Title: Calmodulin–BirA* proximity labelling in Toxoplasma gondii tachyzoites: streptavidin pull-downs with and without added biotin

Toxoplasma gondii RH tachyzoites carrying calmodulin (CaM) fused to BirA*, a promiscuous biotin ligase, were grown in human foreskin fibroblasts. Cultures were then given 150 µM biotin for 24 h or left without it, and biotinylated proteins were captured on streptavidin beads. BirA* tags proteins within a few nanometres of the bait, so added biotin should enrich proteins that sit near CaM, the conserved Ca2+ sensor that controls many enzymes, motors and channels. Only parasite proteins and common contaminants were searched for, so host-cell proteins are not reported.

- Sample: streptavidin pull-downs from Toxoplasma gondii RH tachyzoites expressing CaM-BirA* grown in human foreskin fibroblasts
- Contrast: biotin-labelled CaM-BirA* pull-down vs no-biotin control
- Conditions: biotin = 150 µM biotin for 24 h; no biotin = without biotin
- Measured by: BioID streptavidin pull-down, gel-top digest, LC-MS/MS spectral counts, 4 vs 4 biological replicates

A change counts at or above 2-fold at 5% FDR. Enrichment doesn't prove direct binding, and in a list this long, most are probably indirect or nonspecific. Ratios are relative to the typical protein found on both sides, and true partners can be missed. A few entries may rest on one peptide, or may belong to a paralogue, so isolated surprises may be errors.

Of 997 proteins compared, 145 were enriched.

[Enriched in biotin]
EPR58615.1 (GYF domain-containing protein): 55×, 4/4 agree, q=6e-05; EPR61663.1 (DEAD/DEAH box helicase domain-containing protein): 42×, 4/4 agree, q=0.0003; EPR57812.1 (dynamin-related protein DRPB): 40×, 4/4 agree, q=0.0001; EPR57428.1 (corepressor complex CRC230): 37×, 4/4 agree, q=0.0001; EPR61424.1 (hypothetical protein TGGT1_205320): 30×, 4/4 agree, q=0.0001; EPR61430.1 (fructose-bisphospatase I): 28×, 4/4 agree, q=0.0001; EPR64111.1 (hypothetical protein TGGT1_230940): 27×, 4/4 agree, q=0.0002; EPR61713.1 (putative eukaryotic initiation factor-3 subunit 10, partial): 20×, 4/4 agree, q=0.003; EPR64304.1 (alveolin domain containing intermediate filament IMC1): 17×, 4/4 agree, q=0.04; EPR62090.1 (putative polyadenylate binding protein): 16×, 4/4 agree, q=0.0007; EPR57845.1 (putative thioredoxin): 16×, 4/4 agree, q=0.0008; EPR63151.1 (myosin F): 16×, 4/4 agree, q=0.006; EPR63775.1 (putative alkyl hydroperoxide reductase/ Thiol specific antioxidant/ Mal allergen): 15×, 4/4 agree, q=0.002; EPR64540.1 (putative kinesin heavy chain): 14×, 4/4 agree, q=0.02; EPR64296.1 (serine-threonine phosophatase 2C (PP2C)): 13×, 4/4 agree, q=0.001; EPR59882.1 (tryptophanyl-tRNA synthetase (TrpRS2)): 13×, 4/4 agree, q=0.0008.
EPR56656.1 (nuclear transport factor 2 (ntf2) domain-containing protein): 13×, 4/4 agree, q=0.003; EPR59683.1 (RNA recognition motif-containing protein): 12×, 4/4 agree, q=0.001; EPR64164.1 (alveolin domain containing intermediate filament IMC10): 12×, 4/4 agree, q=0.003; EPR64318.1 (LsmAD domain-containing protein): 11×, 4/4 agree, q=0.003; EPR58674.1 (FUSE-binding protein 2 / KH-type splicing regulatory protein): 10×, 4/4 agree, q=0.02; EPR63336.1 (hypothetical protein TGGT1_250820): 10×, 4/4 agree, q=0.03; EPR63972.1 (prolyl-tRNA synthetase (ProRS)): 9.5×, 4/4 agree, q=0.006; EPR64358.1 (Brf1p family coiled coil protein): 9.3×, 4/4 agree, q=0.002; EPR57105.1 (putative Acetyl-coenzyme A synthetase 2): 9.2×, 4/4 agree, q=0.004; EPR57807.1 (hypothetical protein TGGT1_321680): 9.2×, 4/4 agree, q=0.01; EPR58412.1 (phosphoglycerate mutase PGMII): 9×, 4/4 agree, q=0.003; EPR56959.1 (threonyl-tRNA synthetase family protein): 8.7×, 4/4 agree, q=0.004; EPR63283.1 (putative seryl-tRNA synthetase, cytoplasmic): 8×, 4/4 agree, q=0.0008; EPR64305.1 (alveolin domain containing intermediate filament IMC4): 8×, 4/4 agree, q=0.02; EPR61438.1 (CCT chaperonin gamma subunit): 7.9×, 4/4 agree, q=0.005; EPR63552.1 (hypothetical protein TGGT1_248740): 7.7×, 4/4 agree, q=0.006.
EPR60799.1 (putative peroxiredoxin 6): 7.2×, 4/4 agree, q=0.01; EPR60268.1 (lysine decarboxylase family protein): 7.1×, 4/4 agree, q=0.01; EPR60156.1 (rRNA pseudouridine synthase): 6.8×, 4/4 agree, q=0.01; EPR56949.1 (putative elongation factor 1-gamma): 6.7×, 4/4 agree, q=0.01; EPR63447.1 (putative calmodulin): 6.6×, 4/4 agree, q=0.0005; EPR60974.1 (hypothetical protein TGGT1_313080): 6.5×, 4/4 agree, q=0.02; EPR58434.1 (putative eukaryotic translation initiation factor): 6.3×, 4/4 agree, q=0.03; EPR61598.1 (aspartate-tRNA ligase): 6.2×, 4/4 agree, q=0.02; EPR63846.1 (glutaminyl-tRNA synthetase (GlnRS)): 5.8×, 4/4 agree, q=0.003; EPR60392.1 (nuclease and tudor domain-containing protein): 5×, 4/4 agree, q=0.02; EPR64243.1 (lactate dehydrogenase LDH1): 5×, 4/4 agree, q=0.02; EPR62558.1 (CMGC kinase, CK2 family): 4.7×, 4/4 agree, q=0.03; EPR58985.1 (putative cell-cycle-associated protein kinase SRPK): 4.6×, 4/4 agree, q=0.01; EPR64528.1 (eukaryotic translation initiation factor 3 subunit 6 interacting protein): 4.4×, 4/4 agree, q=0.02; EPR63464.1 (glutamate/leucine/phenylalanine/valine dehydrogenase family protein): 4.1×, 4/4 agree, q=0.02; EPR58968.1 (valyl-tRNA synthetase): 4×, 4/4 agree, q=0.007.
EPR64422.1 (heat shock protein): 3.9×, 4/4 agree, q=0.02; EPR59615.1 (putative T complex chaperonin): 3.8×, 4/4 agree, q=0.05; EPR60343.1 (myosin A): 3.1×, 4/4 agree, q=0.03; EPR64244.1 (protein phosphatase 2C domain-containing protein): 2.7×, 4/4 agree, q=0.01; EPR61088.1 (chaperonin protein BiP): 2.2×, 4/4 agree, q=0.05.

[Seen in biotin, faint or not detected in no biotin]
EPR58368.1 (trehalose-phosphatase): 4/4 replicates; EPR64903.1 (MIF4G domain-containing protein): 4/4 replicates; EPR60956.1 (hypothetical protein TGGT1_313270): 4/4 replicates; EPR59977.1 (ubiquitin carboxyl-terminal hydrolase family 2 protein): 4/4 replicates; EPR62328.1 (phosphofructokinase PFKII): 4/4 replicates; EPR63541.1 (regulator of chromosome condensation (RCC1) repeat-containing protein): 4/4 replicates; EPR62582.1 (tetratricopeptide repeat-containing protein): 4/4 replicates; EPR62951.1 (putative eukaryotic initiation factor-2A): 4/4 replicates.
EPR59358.1 (DnaJ domain-containing protein): 4/4 replicates; EPR59470.1 (hypothetical protein TGGT1_286580): 4/4 replicates; EPR58202.1 (ATP-binding cassette sub-family F member 1): 4/4 replicates; EPR64252.1 (catalase): 4/4 replicates; EPR57668.1 (NADP-specific glutamate dehydrogenase): 4/4 replicates; EPR64283.1 (pre-mRNA processing splicing factor PRP8): 4/4 replicates; EPR58740.1 (5'-nucleotidase, C-terminal domain-containing protein): 4/4 replicates; EPR61127.1 (hypothetical protein TGGT1_311230): 4/4 replicates.
EPR58902.1 (hypothetical protein TGGT1_315270): 4/4 replicates; EPR59296.1 (peptidyl-prolyl cis-trans isomerase): 4/4 replicates; EPR64495.1 (T-complex protein 1 delta subunit): 4/4 replicates; EPR61395.1 (putative U2 small nuclear ribonucleoprotein family protein): 4/4 replicates; EPR64161.1 (hypothetical protein TGGT1_230340): 3/4 replicates; EPR57894.1 (hypothetical protein TGGT1_209420): 4/4 replicates; EPR60330.1 (hypothetical protein TGGT1_235340): 4/4 replicates; EPR61682.1 (CRAL/TRIO domain-containing protein): 4/4 replicates.
EPR59844.1 (hypothetical protein TGGT1_291180): 4/4 replicates; EPR63022.1 (WD domain, G-beta repeat-containing protein): 4/4 replicates; EPR58221.1 (helicase associated domain (ha2) protein): 4/4 replicates; EPR61381.1 (histidine acid phosphatase superfamily protein): 4/4 replicates; EPR61949.1 (putative activating signal cointegrator 1 complex subunit 3 family 1 ASCC3L1): 4/4 replicates; EPR60741.1 (shikimate dehydrogenase substrate binding domain-containing protein): 4/4 replicates; EPR63933.1 (cytosolic tRNA-Ala synthetase): 4/4 replicates; EPR58751.1 (Sas10 C-terminal domain-containing protein): 4/4 replicates.
EPR57704.1 (putative eukaryotic initiation factor-3, subunit 8): 4/4 replicates; EPR60900.1 (putative glycogen phosphorylase 1, partial): 4/4 replicates; EPR61375.1 (putative eukaryotic peptide chain release factor): 4/4 replicates; EPR63004.1 (putative eukaryotic translation initiation factor): 4/4 replicates; EPR58592.1 (transcriptional elongation factor FACT140): 4/4 replicates; EPR57708.1 (tetratricopeptide repeat-containing protein): 4/4 replicates; EPR57410.1 (hypothetical protein TGGT1_305610): 4/4 replicates; EPR64654.1 (kelch repeat-containing protein): 4/4 replicates.
EPR63316.1 (putative eukaryotic initiation factor-3, subunit 3): 4/4 replicates; EPR58334.1 (DEAD-family helicase): 4/4 replicates; EPR63048.1 (pyruvate kinase PyK1): 4/4 replicates; EPR57965.1 (nicotinate phosphoribosyltransferase): 4/4 replicates; EPR64429.1 (nuclear movement family protein): 4/4 replicates; EPR62369.1 (AP2 domain transcription factor AP2X-1): 4/4 replicates; EPR59685.1 (RNA recognition motif-containing protein): 4/4 replicates; EPR59728.1 (PEP-carboxykinase I): 4/4 replicates.
EPR59907.1 (putative nucleosome assembly protein (NAP)): 4/4 replicates; EPR64624.1 (hypothetical protein TGGT1_271740): 4/4 replicates; EPR61849.1 (ATPase, AAA family protein): 4/4 replicates; EPR60019.1 (hypothetical protein TGGT1_275310): 4/4 replicates; EPR61520.1 (hypothetical protein TGGT1_203780): 4/4 replicates; EPR64945.1 (RNA recognition motif-containing protein): 4/4 replicates; EPR56604.1 (hypothetical protein TGGT1_244460): 4/4 replicates; EPR63450.1 (putative protein disulfide isomerase-related protein (provisional)): 4/4 replicates.
EPR60031.1 (carbamoylphosphate synthetase): 4/4 replicates; EPR62514.1 (putative pre-mRNA-processing protein 8): 4/4 replicates; EPR58730.1 (cytokine induced apoptosis inhibitor 1 family protein): 4/4 replicates; EPR60162.1 (putative translation initiation factor IF-2): 4/4 replicates; EPR62533.1 (glutamate-tRNA ligase): 4/4 replicates; EPR60171.1 (putative GTP-binding protein): 4/4 replicates; EPR61111.1 (WD domain, G-beta repeat-containing protein): 4/4 replicates; EPR57769.1 (putative nucleoside diphosphate kinase): 4/4 replicates.
EPR59722.1 (heat shock protein HSP29): 4/4 replicates; EPR56672.1 (t-complex protein beta subunit): 4/4 replicates; EPR57634.1 (MoeA N-terminal region (domain I and II) domain-containing protein): 4/4 replicates; EPR58466.1 (tRNA binding domain-containing protein): 4/4 replicates; EPR63961.1 (hypothetical protein TGGT1_219710): 4/4 replicates; EPR59138.1 (MIF4G domain-containing protein): 4/4 replicates; EPR57568.1 (DEAD/DEAH box helicase domain-containing protein): 4/4 replicates; EPR60143.1 (signal peptidase): 4/4 replicates.
EPR59774.1 (NAD/NADP octopine/nopaline dehydrogenase, alpha-helical domain-containing protein): 4/4 replicates; EPR57880.1 (myristoyl CoA:protein N-myristoyltransferase): 4/4 replicates; EPR63848.1 (hypothetical protein TGGT1_217480): 4/4 replicates; EPR57441.1 (CorA family Mg2+ transporter protein): 4/4 replicates; EPR63239.1 (thrombospondin type 1 domain-containing protein): 4/4 replicates; EPR60602.1 (cAMP-dependent protein kinase regulatory subunit): 4/4 replicates; EPR61879.1 (hypothetical protein TGGT1_234470): 4/4 replicates; EPR60241.1 (putative zinc finger (C-x8-C-x5-C-x3-H)-2): 4/4 replicates.
EPR63155.1 (glucose-6-phosphate 1-dehydrogenase): 4/4 replicates; EPR57361.1 (RNA recognition motif-containing protein): 4/4 replicates; EPR62280.1 (alveolin domain containing intermediate filament IMC9): 4/4 replicates; EPR63420.1 (centrin 2): 4/4 replicates; EPR61147.1 (hypothetical protein TGGT1_311000): 4/4 replicates; EPR61771.1 (Sin3-associated polypeptide SAP18): 4/4 replicates; EPR62260.1 (EF-1 guanine nucleotide exchange domain-containing protein): 4/4 replicates; EPR64621.1 (kelch repeat-containing protein, partial): 4/4 replicates.
EPR63076.1 (WD domain, G-beta repeat-containing protein): 4/4 replicates; EPR63626.1 (hypothetical protein TGGT1_246950): 4/4 replicates; EPR63818.1 (zinc finger (CCCH type) motif-containing protein): 4/4 replicates; EPR59110.1 (phospholipase/carboxylesterase): 4/4 replicates.

Myosin F, an unconventional myosin linked to apicoplast inheritance, is strongly enriched, as are the inner membrane complex alveolins IMC1 and IMC10. Many abundant cytosolic enzymes, such as tRNA synthetases, fructose-bisphosphatase and phosphofructokinase, also rise. Because the comparison lacks a control with BirA* alone, some of these may reflect labelling of abundant bystanders rather than specific CaM partners.